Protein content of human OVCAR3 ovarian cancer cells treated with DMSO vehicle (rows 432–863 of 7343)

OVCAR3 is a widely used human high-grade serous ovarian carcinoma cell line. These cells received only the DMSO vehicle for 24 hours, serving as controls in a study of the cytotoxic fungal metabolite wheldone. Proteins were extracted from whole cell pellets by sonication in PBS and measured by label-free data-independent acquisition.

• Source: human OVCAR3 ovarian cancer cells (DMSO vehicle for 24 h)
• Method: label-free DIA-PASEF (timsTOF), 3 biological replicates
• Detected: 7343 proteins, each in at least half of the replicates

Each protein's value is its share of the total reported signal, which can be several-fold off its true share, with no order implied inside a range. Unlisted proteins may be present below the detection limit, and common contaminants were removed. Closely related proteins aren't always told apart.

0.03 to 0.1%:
• ABCF1
• ABHD10
• ACIN1
• ACO2
• AFG3L2
• AGPS
• AIFM1
• ALCAM
• ALDH2
• ANP32A
• ANP32E
• APEX1
• ARGLU1
• ARHGEF18
• ARL6IP5
• ASS1
• ATAD1
• ATF7IP
• ATL3
• ATP1B3
• ATP2B1
• ATP5ME
• ATP5PB
• ATP5PD
• BAZ1B
• BCAM
• BPNT2
• BRIX1
• BSG
• CA2
• CBX3
• CBX5
• CCAR2
• CCDC47
• CCT2
• CCT4
• CCT5
• CCT6A
• CCT7
• CCT8
• CFAP45
• CGN
• CHD4
• CKAP4
• CLPTM1L
• COPB1
• COX6C
• COX7A2L
• CPT1A
• CRABP2
• CSE1L
• CSNK2A1
• CSTB
• CSTF3
• CTBP2
• CTNNB1
• CTR9
• CTTN
• DARS1
• DDB1
• DDX1
• DDX46
• DDX50
• DEK
• DHX15
• DKC1
• DLST
• DNAJB11
• DNAJC11
• DSG2
• DSP
• DST
• EBP
• ECH1
• EFTUD2
• EIF5A
• ERGIC1
• ERH
• ESYT1
• FAHD1
• FAM3C
• FAU
• FCHSD2
• FZD6
• G3BP1
• GART
• GFM1
• GNAI2
• GOT2
• GSTP1
• H1-0
• H1-10
• HDAC2
• HEXB
• HIBCH
• HKDC1
• HMGB1
• HMGB2
• HMOX2
• HNRNPUL1
• HP1BP3
• HSDL2
• HSP90AB4P
• HYOU1
• IARS2
• IDH3A
• ILF2
• IMMT
• IQGAP1
• ITGAV
• JAKMIP3
• KDM1A
• KGD4
• KPNA4
• KTN1
• LAP3
• LARP4
• LCLAT1
• LGALS3
• LONP1
• LSS
• LUC7L3
• MAP4
• MBOAT7
• MCM2
• MCM3
• MCM6
• ME2
• MRPL11
• MRPL12
• MRPL16
• MRPL37
• MRPL45
• MRPL47
• MRPL58
• MT-ATP8
• MT-CO2
• MTA2
• MTX1
• MTX2
• MUC16
• MYADM
• MYBBP1A
• NAP1L1
• NAT10
• NDUFA4
• NDUFB10
• NDUFB5
• NDUFC2
• NME2
• NOL11
• NOMO1
• NOP2
• NOP56
• NPTN
• NUP155
• NUP98
• OCIAD2
• OGDH
• OPA1
• OXCT1
• PABPN1
• PAICS
• PDCD11
• PDHX
• PGRMC2
• PHGDH
• PMPCB
• PPA1
• PPP1CB
• PPP2R1A
• PRPF40A
• PRPF6
• PSMA3
• PSMA6
• PSMB2
• PSMC1
• PSMC3
• PSMD1
• PSMD2
• PSPC1
• PUF60
• PUM2
• RAB18
• RAC1
• RALY
• RANBP1
• RBM14
• RBM3
• RBM4
• RBM8A
• RDH11
• RHOA
• RIT1
• RPA3
• RPL11
• RPL13
• RPL18
• RPL19
• RPL22
• RPL26
• RPL28
• RPL31
• RPL36A
• RPS14
• RPS17
• RPS24
• RPS25
• RPS26
• RPS28
• RPS6
• RRBP1
• RRP12
• RTRAF
• RUVBL1
• SACM1L
• SAFB
• SAFB2
• SAMM50
• SAR1A
• SARS2
• SCAF4
• SDHA
• SEC61A1
• SF3B4
• SLC12A2
• SLC25A1
• SLC25A11
• SLC25A4
• SLC2A1
• SLIRP
• SMC1A
• SMCHD1
• SMU1
• SNRPD2
• SNTB1
• SNU13
• SON
• SPON1
• SPTAN1
• SPTBN1
• SQSTM1
• SRP9
• SRPRB
• SRRT
• SSB
• SSRP1
• STOML2
• SUCLG2
• SUPT16H
• SUPT5H
• SYNE2
• SZT2
• TAF15
• TARDBP
• TFAP4
• TIAL1
• TIMM44
• TM9SF2
• TM9SF3
• TM9SF4
• TMED7
• TMEM167A
• TMEM43
• TMX1
• TOMM5
• TOP1
• TOP2B
• TPM1
• TPM3
• TPR
• TRA2A
• TRAP1
• TSFM
• TUBA8
• TUBB4B
• TXNDC5
• TXNRD1
• U2AF1
• UCHL1
• UGGT1
• UQCR10
• UQCRH
• VAV2
• VPS45
• VRK1
• WDR43
• XRN2
• ZMPSTE24

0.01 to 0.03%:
• ABCF2
• ADAR
• AK2
• AK4
• ANP32B
• API5
• ARF1
• ATP5MG
• BCAT2
• BLTP2
• CAPN5
• CCNK
• CCT3
• CD9
• CHERP
• CHMP1B
• CKMT1A
• CLTA
• COPA
• COX6A1
• COX7C
• CPM
• CPNE3
• CPSF6
• CRYZ
• CTSB
• CYB5A
• CYB5R1
• DAZAP1
• DDX23
• DDX27
• DDX47
• DHCR7
• DHX30
• DYNC1H1
• ECHS1
• EIF4G1
• EMC1
• EML4
• ENY2
• EPRS1
• ERP29
• ETFB
• FAF2
• FAT1
• FLNB
• GTF2I
• GTPBP4
• H3-3A
• HDLBP
• HMGB3
• HSPA4
• IDH2
• IDH3B
• IGF2BP3
• ILVBL
• LETM1
• LGALS3BP
• LNPEP
• LRPAP1
• MCCC2
• MCM4
• MGST1
• MGST3
• MPHOSPH10
• MRE11
• MRPL17
• MRPL27
• MRPL3
• MRPS2
• MRPS22
• MRPS28
• MRPS35
• MSH3
• MT-ND4
• MTCH1
• MYL12A
• NARS1
• NCLN
• NCOA5
• NDUFS1
• NDUFV1
• NEFH
• NHP2
• NOLC1
• NOP58
• NQO1
• NUDT19
• NUP62
• OCIAD1
• PACSIN1
• PIGK
• PNN
• POR
• POTEKP
• PPIF
• PRPF4
• PSMB1
• PSMB5
• PSMC2
• PSMC4
• PSMD11
• PSMD4
• PTRH2
• PYCR2
• RAB10
• RAB4A
• RBM15
• RBM25
• RPL34
• RPL37A
• RPS29
• RRP1
• RRS1
• RUVBL2
• SAP18
• SCD
• SEC23A
• SKP1
• SLC1A5
• SMARCC1
• SNRNP40
• SNRPA
• SNRPD1
• SRSF11
• STAG2
• STMN1
• SUCLG1
• SYNJ2BP
• TBL3
• TCOF1
• TCP1
• TMEM109
• TMSB10
• TOMM22
• TOR1AIP2
• TPX2
• UBTF
• UTP15
• UTP4
• WDR1
• WDR3
• WDR36